## PA0399 (Cystathionine beta-synthase), Pseudomonas aeruginosa

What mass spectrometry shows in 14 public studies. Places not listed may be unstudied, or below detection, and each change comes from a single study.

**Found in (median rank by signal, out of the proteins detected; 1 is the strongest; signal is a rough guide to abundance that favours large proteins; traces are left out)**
- cultured cells (Pseudomonas aeruginosa with Pseudomonas phage WCHPA-P1)  #330 of 3400 (1 study)
- cultured cells  #320 of 2800 (10 studies, middle half 230 to 600)
- cultured cells (Pseudomonas aeruginosa with Pseudomonas phage phiKZ)  #750 of 3000 (2 studies, 570 to 930)
- intracellular in epithelial cells (Pseudomonas aeruginosa with Homo sapiens)  #1700 of 4200 (1 study)

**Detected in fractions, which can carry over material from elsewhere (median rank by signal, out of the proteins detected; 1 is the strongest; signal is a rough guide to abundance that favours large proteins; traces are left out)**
- cultured cells, extracellular vesicles  #430 of 1800 (1 study)
- cultured cells, soluble fraction  #590 of 2200 (1 study)

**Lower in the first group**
- Pseudomonas aeruginosa clinical isolate LESB58 grown in cation-adjusted Mueller-Hinton broth | carbenicillin (4 h) vs untreated 4 h control | 1.7-fold (n=4)
- Pseudomonas aeruginosa cultured in LB medium to early stationary phase | oxaborole-resistant mutant 11 vs wild type | 1.6-fold (n=4)